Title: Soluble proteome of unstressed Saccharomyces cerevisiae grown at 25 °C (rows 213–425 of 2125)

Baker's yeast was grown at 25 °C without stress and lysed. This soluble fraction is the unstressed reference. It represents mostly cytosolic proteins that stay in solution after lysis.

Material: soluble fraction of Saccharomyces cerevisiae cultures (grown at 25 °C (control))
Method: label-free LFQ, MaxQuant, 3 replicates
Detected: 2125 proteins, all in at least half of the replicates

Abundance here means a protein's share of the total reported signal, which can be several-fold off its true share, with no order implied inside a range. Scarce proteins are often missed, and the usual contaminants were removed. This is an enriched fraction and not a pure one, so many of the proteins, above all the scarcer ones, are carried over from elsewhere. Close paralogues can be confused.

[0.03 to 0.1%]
AAP1
ABP1
ADE16
ADE2
ADE4
ADH3
ADK1
AIP1
ALD4
ARA1
ARC40
ARI1
ARO1
ARP3
BAT1
CAR1
CCT2
CCT8
CDC33
CDC37
CIT1
CLU1
COP1
CPA2
CPR3
CPR6
CPS1
DAK1
DBP2
DBP3
DPH5
DPS1
DSK2
EDE1
EGD2
ENT3
ERG20
EXG1
FPR1
FPR3
FUM1
FUR1
GCD11
GCN20
GDI1
GET3
GLN1
GLN4
GPD1
GPD2
GPX2
GRE2
GSP2
GUK1
GVP36
HCR1
HEM1
HIS1
HRP1
HSP104
HTA2/HTA1
IDH1
IDP1
ILV1
ILV6
IMD4
KAR2
KGD1
LEU4
LSC1
LYS9
MAP1
MCA1
MDH1
MLC1
MRP8
MVD1
NAP1
NCL1
NEW1
NOP58
NPT1
NUP2
PDA1
PDB1
PFY1
PGM1
PGM2
PHO13
PPX1
PRC1
PRD1
PRE5
PRE6
PRO3
PUP3
PYC2
PYP1
QRI1
RAD23
REE1
RNR1
RPA190
RPE1
RPL11B/RPL11A
RPL16A
RPL16B
RPL1B/RPL1A
RPL21A
RPL23B/RPL23A
RPL28
RPL33A
RPL36B
RPL43B/RPL43A
RPN1
RPN8
RPO21
RPP1A
RPP1B
RPS10A/RPS10B
RPS11B/RPS11A
RPS13
RPS15
RPS17B/RPS17A
RPS19B/RPS19A
RPS21B
RPS9B/RPS9A
RPT5
RRP5
RVB1
SAM2
SEC13
SEC14
SEC21
SEC27
SEC31
SER2
SOD2
SPT16
SPT6
SRO9
SRP1
SRV2
SUI2
SUI3
SVF1
TCP1
THR1
TIF34
TIF35
TPS1
TRM82
TRP2
TRP3
TUB1
TUB2
TUF1
TYS1
UBC4
UGP1
URA5
URA6
VMA4
VMA6
VPS1
WRS1
XRN1
YDJ1
YJL068C
YMR099C
YMR226C
YMR315W
YNL247W
ZUO1

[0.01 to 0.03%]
ARF1
ECM33
FUN12
GPH1
IDI1
KES1
MAE1
MSK1
NOP1
NTF2
PHO3
PRE10
PUB1
RLI1
RPB2
RPG1
RPL18B/RPL18A
RPL22A
RPL35B/RPL35A
RPN2
RPO26
RVB2
SAR1
SEC23
SEC24
SNU13
SOL3
SSE2
STE23
TIF5
TPA1
TRX2
URA4
WTM1
YDL086W
YGL039W
YOL057W
ZPR1
ZWF1